# isocitrate dehydrogenase (XP_023505642.1), Equus caballus

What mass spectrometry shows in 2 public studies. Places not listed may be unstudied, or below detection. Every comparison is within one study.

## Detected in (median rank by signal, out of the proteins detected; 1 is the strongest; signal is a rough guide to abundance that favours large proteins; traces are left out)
- gluteal muscle — rank 40 of 310 (1 study)
- conceptus — rank 430 of 730 (1 study)

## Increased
- day 12 vs day 10 of gestation, in embryos of light-breed mares: 1.9x (n=5)